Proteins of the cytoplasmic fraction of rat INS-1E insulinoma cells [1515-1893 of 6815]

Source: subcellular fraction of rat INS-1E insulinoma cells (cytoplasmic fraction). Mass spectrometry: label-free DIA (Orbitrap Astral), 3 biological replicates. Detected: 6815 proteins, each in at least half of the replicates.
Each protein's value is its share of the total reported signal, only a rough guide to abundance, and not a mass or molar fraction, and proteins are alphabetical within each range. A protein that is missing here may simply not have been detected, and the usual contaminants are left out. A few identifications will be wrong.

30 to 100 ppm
  A0ABK0L4T4, RRM domain-containing protein
  A0ABK0LCT6, SH3 domain-binding glutamic acid-rich-like protein 1
  Aar2, Protein AAR2 homolog
  Abcf3, ATP-binding cassette sub-family F member 3
  Add3, Gamma-adducin
  Adprh, ADP-ribosylhydrolase ARH1
  Afdn, Afadin, adherens junction formation factor
  Ag2, Uncharacterized protein C11orf96 homolog
  Agap3, Arf-GAP with GTPase, ANK repeat and PH domain-containing protein 3
  Agl, Glycogen debranching enzyme
  Akap10, A-kinase anchoring protein 10
  Akap12, A-kinase anchor protein 12
  Akap9, A-kinase anchoring protein 9
  Akr1c12, Aldo-keto reductase family 1, member C12
  Ank2, Ankyrin 2
  Ankrd13a, Ankyrin repeat domain 13a
  Ankrd28, Ankyrin repeat domain 28
  Ap3b1, AP-3 complex subunit beta
  Apbb1, Amyloid beta precursor protein binding family B member 1
  Araf, Serine/threonine-protein kinase A-Raf
  Arap1, Arf-GAP with Rho-GAP domain, ANK repeat and PH domain-containing protein 1
  Arf2, ADP-ribosylation factor 2
  Arfip2, Arfaptin-2
  Armc1, Armadillo repeat-containing protein 1
  Armc6, Armadillo repeat containing 6
  Armh3, Armadillo-like helical domain containing 3
  Atg4b, Cysteine protease ATG4B
  Atg5, Autophagy protein 5
  Atxn7l3b, Ataxin 7-like 3B
  Babam2, BRISC and BRCA1-A complex member 2
  Bag5, BAG family molecular chaperone regulator 5
  Baiap2, BAR/IMD domain-containing adapter protein 2
  Bltp3b, Bridge-like lipid transfer protein family member 3B
  Bub3, BUB3 mitotic checkpoint protein
  Bysl, Bystin
  Cacnb3, Voltage-dependent L-type calcium channel subunit beta-3
  Capn2, Calpain-2 catalytic subunit
  Capn7, Calpain-7
  Capns1, Calpain small subunit 1
  Ccdc124, Coiled-coil domain containing 124
  Ccndbp1, Cyclin-D1-binding protein 1
  Ccz1, CCZ1 homolog, vacuolar protein trafficking and biogenesis associated
  Cdc16, Cell division cycle 16
  Cdc23, Cell division cycle 23
  Cdc42bpg, non-specific serine/threonine protein kinase
  Cep290, Centrosomal protein 290
  Cert1, Ceramide transfer protein
  Cfap20, Cilia and flagella associated protein 20
  Cfap418, Cilia- and flagella-associated protein 418
  Cfl2, Cofilin 2
  Chgb, Secretogranin-1
  Chmp1a, Charged multivesicular body protein 1A
  Ciao2b, Cytosolic iron-sulfur assembly component 2B
  Cluh, Clustered mitochondria protein homolog
  Coasy, Bifunctional coenzyme A synthase
  Commd2, COMM domain containing 2
  Cops7b, COP9 signalosome subunit 7B
  Copz1, Coatomer subunit zeta
  Cpne2, Copine-2
  Crbn, Protein cereblon
  Crtc1, CREB-regulated transcription coactivator 1
  Cryz, Quinone oxidoreductase
  Csk, Tyrosine-protein kinase CSK
  Csnk2a2, Casein kinase II subunit alpha
  Csrp2, Cysteine and glycine-rich protein 2
  Ctdp1, RNA polymerase II subunit A C-terminal domain phosphatase
  Ctsd, Cathepsin D
  Custos, Protein CUSTOS
  Cyfip1, Cytoplasmic FMR1-interacting protein
  Dbn1, Drebrin
  Dcaf7, DDB1- and CUL4-associated factor 7
  Dclk2, Serine/threonine-protein kinase DCLK2
  Dctn5, Dynactin subunit 5
  Dcx, Doublecortin
  Ddx39a, ATP-dependent RNA helicase DDX39A
  Ddx59, Probable ATP-dependent RNA helicase DDX59
  Dennd4c, DENN domain containing 4C
  Desi1, Desumoylating isopeptidase 1
  Dhx8, ATP-dependent RNA helicase DHX8
  Dis3, DIS3 homolog, exosome endoribonuclease and 3'-5' exoribonuclease
  Dnaaf10, Dynein axonemal assembly factor 10
  Dnaja4, DnaJ (Hsp40) homolog, subfamily A, member 4
  Dph6, Diphthine--ammonia ligase
  Dut, Deoxyuridine 5'-triphosphate nucleotidohydrolase
  Dynlrb1, Dynein light chain roadblock-type 1
  Dyrk1a, Dual specificity tyrosine-phosphorylation-regulated kinase 1A
  Eef1akmt2, EEF1A lysine methyltransferase 2
  Eefsec, Selenocysteine-specific elongation factor
  Efhd2, EF-hand domain-containing protein D2
  Eif1, Eukaryotic translation initiation factor 1
  Eif1ax, Eukaryotic translation initiation factor 4C
  Eif2a, Eukaryotic translation initiation factor 2A
  Epn1, Epsin 1
  Eri3, ERI1 exoribonuclease family member 3
  Esrp1, Epithelial splicing regulatory protein 1
  Ewsr1, RNA-binding protein EWS
  Exoc1, Exocyst complex component 1
  Exoc3, Aryl-hydrocarbon receptor repressor
  Exoc7, Exocyst complex component 7
  Fah, Fumarylacetoacetase
  Fahd1, Oxaloacetate tautomerase FAHD1, mitochondrial
  Fam120a, Family with sequence similarity 120 member A
  Fam184a, Family with sequence similarity 184, member A
  Fanci, FA complementation group I
  Fbxo2, F-box protein 2
  Fbxo3, F-box only protein 3
  Fbxo30, F-box only protein 30
  Fbxo6, F-box only protein 6
  Fis1, Mitochondrial fission 1 protein
  Fiz1, FLT3-interacting zinc finger 1
  Fkbp2, peptidylprolyl isomerase
  Foxj3, Forkhead box J3
  Fryl, FRY like transcription coactivator
  Fto, Alpha-ketoglutarate-dependent dioxygenase FTO
  Fxr1, RNA-binding protein FXR1
  Fxr2, FMR1 autosomal homolog 2
  Fyco1, FYVE and coiled-coil domain-containing protein 1
  Gale, UDP-glucose 4-epimerase
  Ganab, Glucosidase II alpha subunit
  Gbe1, 1,4-alpha-glucan branching enzyme
  Gck, Hexokinase-4
  Gemin5, Gem-associated protein 5
  Ggact, Gamma-glutamylaminecyclotransferase
  Ggps1, Geranylgeranyl pyrophosphate synthase
  Gmppa, Mannose-1-phosphate guanylyltransferase regulatory subunit alpha
  Gnb4, Guanine nucleotide-binding protein subunit beta-4
  Gne, Bifunctional UDP-N-acetylglucosamine 2-epimerase/N-acetylmannosamine kinase
  Gopc, Golgi-associated PDZ and coiled-coil motif-containing protein
  Got2, Aspartate aminotransferase, mitochondrial
  Gpd1l, Glycerol-3-phosphate dehydrogenase
  Gphn, Gephyrin
  Gprasp1, G protein-coupled receptor associated sorting protein 1
  Grb7, Growth factor receptor-bound protein 7
  Hace1, E3 ubiquitin-protein ligase HACE1
  Hat1, Histone acetyltransferase type B catalytic subunit
  Hcfc1, Host cell factor 1
  Hdac1, Histone deacetylase 1
  Hdac4, Histone deacetylase 4
  Hdhd2, Haloacid dehalogenase-like hydrolase domain-containing protein 2
  Hdlbp, Vigilin
  Hectd1, E3 ubiquitin-protein ligase
  Hectd3, E3 ubiquitin-protein ligase HECTD3
  Herc4, Probable E3 ubiquitin-protein ligase HERC4
  Hgs, Hepatocyte growth factor-regulated tyrosine kinase substrate
  Hnrnpa3, Heterogeneous nuclear ribonucleoprotein A3
  Idh2, Isocitrate dehydrogenase [NADP], mitochondrial
  Igbp1, Immunoglobulin-binding protein 1
  Ikbkb, Inhibitor of nuclear factor kappa-B kinase subunit beta
  Impa1, Inositol-1-monophosphatase
  Impact, Protein IMPACT
  Inpp1, Inositol polyphosphate 1-phosphatase
  Inppl1, Phosphatidylinositol 3,4,5-trisphosphate 5-phosphatase 2
  Iqcb1, IQ calmodulin-binding motif-containing protein 1
  Irf6, Interferon regulatory factor 6
  Isg15, Ubiquitin-like protein ISG15
  Ist1, IST1 homolog
  Isyna1, Inositol-3-phosphate synthase 1
  Itpk1, Inositol-tetrakisphosphate 1-kinase
  Ivns1abp, Influenza virus NS1A binding protein
  Jmjd6, Bifunctional arginine demethylase and lysyl-hydroxylase JMJD6
  Kbtbd7, Kelch repeat and BTB domain containing 7
  Kcmf1, E3 ubiquitin-protein ligase KCMF1
  Kctd12, Potassium channel tetramerization domain containing 12
  Keap1, Kelch-like ECH-associated protein 1
  Kif13b, Kinesin family member 13B
  Kif3a, Kinesin-like protein
  Kifap3, Kinesin-associated protein 3
  Kifbp, KIF-binding protein
  Kpna3, Importin subunit alpha
  Kpna4, Karyopherin subunit alpha 4
  Kyat1, Kynurenine--oxoglutarate transaminase 1
  Lactb2, Endoribonuclease LACTB2
  Lcmt2, tRNA wybutosine-synthesizing protein 4
  Lims1, LIM and senescent cell antigen-like-containing domain protein
  Lpin1, phosphatidate phosphatase
  Lrrc45, Leucine rich repeat containing 45
  Lsm2, U6 snRNA-associated Sm-like protein LSm2
  Lsm6, U6 snRNA-associated Sm-like protein LSm6
  Lsm8, U6 snRNA-associated Sm-like protein LSm8
  Lyn, Tyrosine-protein kinase Lyn
  Maged1, Melanoma-associated antigen D1
  Map2, Microtubule-associated protein
  Map3k15, mitogen-activated protein kinase kinase kinase
  Mapk10, Stress-activated protein kinase JNK
  Mark2, Serine/threonine-protein kinase MARK2
  Mast3, non-specific serine/threonine protein kinase
  Mbnl2, Muscleblind-like splicing regulator 2
  Mcmbp, Mini-chromosome maintenance complex-binding protein
  Mef2d, Myocyte-specific enhancer factor 2D
  Melk, non-specific serine/threonine protein kinase
  Mettl1, tRNA (guanine-N(7)-)-methyltransferase
  Mettl13, eEF1A lysine and N-terminal methyltransferase
  Mob2, MOB kinase activator 2
  Mob4, MOB-like protein phocein
  Mocs3, Adenylyltransferase and sulfurtransferase MOCS3
  Mpi, Mannose-6-phosphate isomerase
  Msh6, DNA mismatch repair protein
  Msi2, Musashi RNA-binding protein 2
  Mtmr6, Phosphatidylinositol-3,5-bisphosphate 3-phosphatase MTMR6
  Mtmr9, Myotubularin-related protein 9
  Mtor, Serine/threonine-protein kinase mTOR
  Mvk, Mevalonate kinase
  Myo6, Unconventional myosin-VI
  Napg, Gamma-soluble NSF attachment protein
  Nav1, Neuron navigator 1
  Naxd, ATP-dependent (S)-NAD(P)H-hydrate dehydratase
  Ncapg, Non-SMC condensin I complex, subunit G
  Ncaph, Condensin complex subunit 2
  Ncbp1, Nuclear cap-binding protein subunit 1
  Ncoa7, Nuclear receptor coactivator 7
  Nedd4l, E3 ubiquitin-protein ligase NEDD4-like
  Nek9, Serine/threonine-protein kinase Nek9
  Nf2, Merlin
  Ngly1, Peptide-N(4)-(N-acetyl-beta-glucosaminyl)asparagine amidase
  Nisch, Nischarin
  Nmt2, Glycylpeptide N-tetradecanoyltransferase
  Nr3c1, Glucocorticoid receptor
  Nubp1, Cytosolic Fe-S cluster assembly factor NUBP1
  Nutf2, Nuclear transport factor 2
  Odad4, Outer dynein arm-docking complex subunit 4
  Ogt, UDP-N-acetylglucosamine--peptide N-acetylglucosaminyltransferase 110 kDa subunit
  Osgep, tRNA N6-adenosine threonylcarbamoyltransferase
  Otulin, ubiquitinyl hydrolase 1
  P4hb, Protein disulfide-isomerase
  Palld, Palladin
  Pam, Peptidylglycine alpha-amidating monooxygenase
  Pard6b, Par-6 family cell polarity regulator beta
  Parp12, Protein mono-ADP-ribosyltransferase PARP12
  Pbdc1, Polysaccharide biosynthesis domain containing 1
  Pcbd1, Pterin-4-alpha-carbinolamine dehydratase
  Pcid2, PCI domain-containing protein 2
  Pde12, Phosphodiesterase 12
  Pde4d, 3',5'-cyclic-AMP phosphodiesterase 4D
  Pea15, Astrocytic phosphoprotein PEA-15
  Pelo, Protein pelota homolog
  Pfkfb3, 6-phosphofructo-2-kinase/fructose-2,6-bisphosphatase 3
  Pfn3, Profilin-3
  Pgpep1, Pyroglutamyl-peptidase 1
  Phax, Phosphorylated adapter RNA export protein
  Phf10, PHD finger protein 10
  Pi4k2a, Phosphatidylinositol 4-kinase type 2-alpha
  Pih1d1, PIH1 domain-containing protein 1
  Pip4k2a, Phosphatidylinositol 5-phosphate 4-kinase type-2 alpha
  Pip4k2b, Phosphatidylinositol 5-phosphate 4-kinase type-2 beta
  Plaa, Phospholipase A-2-activating protein
  Plcg1, 1-phosphatidylinositol 4,5-bisphosphate phosphodiesterase gamma
  Pnma2, PNMA family member 2
  Pold1, DNA polymerase
  Polr2b, DNA-directed RNA polymerase subunit beta
  Ppcs, Phosphopantothenate--cysteine ligase
  Ppip5k2, Inositol hexakisphosphate and diphosphoinositol-pentakisphosphate kinase
  Ppp1r12a, Protein phosphatase 1 regulatory subunit 12A
  Ppp1r3d, Protein phosphatase 1 regulatory subunit
  Ppp1r8, Protein phosphatase 1, regulatory subunit 8
  Ppp2r5e, Serine/threonine-protein phosphatase 2A 56 kDa regulatory subunit
  Prim1, DNA primase
  Prim2, DNA primase large subunit
  Prkag2, Protein kinase AMP-activated non-catalytic subunit gamma 2
  Prkar2a, cAMP-dependent protein kinase type II-alpha regulatory subunit
  Prkca, Protein kinase C alpha type
  Prkra, Interferon-inducible double-stranded RNA-dependent protein kinase activator A
  Prorsd1, PrdX deacylase domain-containing protein 1
  Psip1, PC4 and SFRS1-interacting protein
  Ptk2, Focal adhesion kinase 1
  Ptpn12, Tyrosine-protein phosphatase non-receptor type 12
  Pus10, tRNA pseudouridine(55) synthase
  Pus7l, Pseudouridine synthase 7 like
  Q5M888, UPF0415 protein C7orf25 homolog
  Rab11b, Ras-related protein Rab-11B
  Rab5a, small monomeric GTPase
  Rabgap1, RAB GTPase activating protein 1
  Rabgef1, RAB guanine nucleotide exchange factor 1
  Raf1, RAF proto-oncogene serine/threonine-protein kinase
  Ranbp6, Ran-binding protein 6
  Rapgef2, Rap guanine nucleotide exchange factor 2
  Rasa4, RAS p21 protein activator 4
  Rassf6, Ras association domain-containing protein 6
  Rbbp4, RB binding protein 4, chromatin remodeling factor like 1
  Rbbp9, Serine hydrolase RBBP9
  Rbp1, Retinol-binding protein 1
  Rbx1, cullin-RING-type E3 NEDD8 transferase
  Rexo2, Oligoribonuclease, mitochondrial
  Rhog, Rho-related GTP-binding protein RhoG
  Rnf123, E3 ubiquitin-protein ligase RNF123
  Rpa2, Replication protein A 32 kDa subunit
  Rps20, Small ribosomal subunit protein uS10
  Rps6ka4, Ribosomal protein S6 kinase
  Rptor, Regulatory associated protein of MTOR, complex 1
  Rrm2b, ribonucleoside-diphosphate reductase
  Rtl8a, Retrotransposon Gag like 8A
  Rufy3, RUN and FYVE domain containing 3
  Samd4b, Sterile alpha motif domain containing 4B
  Sarm1, NAD(+) hydrolase SARM1
  Sart3, Spliceosome associated factor 3, U4/U6 recycling protein
  Sbds, Ribosome maturation protein SBDS
  Scrn2, Secernin-2
  Scyl2, SCY1-like protein 2
  Sdcbp, Syntenin-1
  Selenoh, Selenoprotein H
  Sepsecs, O-phosphoseryl-tRNA(Sec) selenium transferase
  Septin6, Septin
  Sh3bgrl2, SH3 domain-binding glutamic acid-rich-like protein
  Sh3bp1, SH3 domain-binding protein 1
  Sh3gl2, Endophilin-A1
  Sh3glb1, Endophilin-B1
  Shmt2, Serine hydroxymethyltransferase
  Skap2, Src kinase-associated phosphoprotein 2
  Skic2, SKI2 subunit of superkiller complex
  Skic3, SKI3 subunit of superkiller complex
  Smad4, Mothers against decapentaplegic homolog 4
  Smad5, Mothers against decapentaplegic homolog 5
  Smc4, Structural maintenance of chromosomes protein
  Smg8, Nonsense-mediated mRNA decay factor SMG8
  Smndc1, Survival of motor neuron-related-splicing factor 30
  Sms, Spermine synthase
  Snrpb, Small nuclear ribonucleoprotein-associated protein B
  Snrpd3, Small nuclear ribonucleoprotein Sm D3
  Snx1, Sorting nexin-1
  Snx18, Sorting nexin
  Sos1, SOS Ras/Rac guanine nucleotide exchange factor 1
  Spc25, Kinetochore protein Spc25
  Spire1, Spire-type actin nucleation factor 1
  Srp68, Signal recognition particle subunit SRP68
  Srp72, Signal recognition particle subunit SRP72
  Srpk1, SRSF protein kinase 1
  Stk24, Serine/threonine-protein kinase 24
  Strn3, Striatin-3
  Taf15, TATA-box binding protein associated factor 15
  Tbk1, Serine/threonine-protein kinase TBK1
  Tdrd7, Tudor domain-containing protein 7
  Thg1l, Probable tRNA(His) guanylyltransferase
  Thumpd3, THUMP domain containing 3
  Tial1, Nucleolysin TIAR
  Timeless, Timeless circadian regulator
  Tjp2, Tight junction protein 2
  Tmem263, Transmembrane protein 263
  Tmod3, Tropomodulin 3
  Tnks, Poly [ADP-ribose] polymerase
  Tnks1bp1, Tankyrase 1 binding protein 1
  Tprkb, EKC/KEOPS complex subunit TPRKB
  Trappc12, Trafficking protein particle complex subunit 12
  Trappc5, Trafficking protein particle complex subunit 5
  Trim33, Tripartite motif-containing 33
  Trmt112, Multifunctional methyltransferase subunit TRM112-like protein
  Tsc2, TSC complex subunit 2
  Tsc22d4, TSC22 domain family protein 4
  Tsen34, tRNA-splicing endonuclease subunit Sen34
  Tsr1, Pre-rRNA-processing protein TSR1 homolog
  Tssc4, U5 small nuclear ribonucleoprotein TSSC4
  Ttl, Tubulin--tyrosine ligase
  Tubg1, Tubulin gamma-1 chain
  Txndc9, Thioredoxin domain-containing protein 9
  Tyw3, tRNA wybutosine-synthesizing protein 3 homolog
  Uap1l1, UDP-N-acetylhexosamine pyrophosphorylase-like protein 1
  Ubap2, Ubiquitin-associated protein 2
  Ube2c, Ubiquitin-conjugating enzyme E2 C
  Ube2r2, Ubiquitin-conjugating enzyme E2R 2
  Ube4b, Ubiquitin conjugation factor E4
  Ubl5, Ubiquitin-like protein 5
  Ubr1, E3 ubiquitin-protein ligase
  Uck2, Uridine-cytidine kinase 2
  Ugdh, UDP-glucose 6-dehydrogenase
  Unc119, Protein unc-119 homolog A
  Usp11, ubiquitinyl hydrolase 1
  Vac14, Protein VAC14 homolog
  Vps26a, Vacuolar protein sorting-associated protein 26A
  Vps29, Vacuolar protein sorting-associated protein 29
  Vps52, Vacuolar protein sorting-associated protein 52 homolog
  Vps8, VPS8 subunit of CORVET complex
  Wdhd1, WD repeat and HMG-box DNA-binding protein 1
  Wdr13, WD repeat domain 13
  Wdr44, WD repeat-containing protein 44
  Wdr45b, WD repeat domain phosphoinositide-interacting protein 3
  Wdr47, WD repeat domain 47
  Wwc1, WW and C2 domain containing 1
  Xpot, Exportin-T
  Ythdf2, YTH domain-containing family protein
  Zfp111, Zinc finger protein 111
  Zzef1, Zinc finger ZZ-type and EF-hand domain containing 1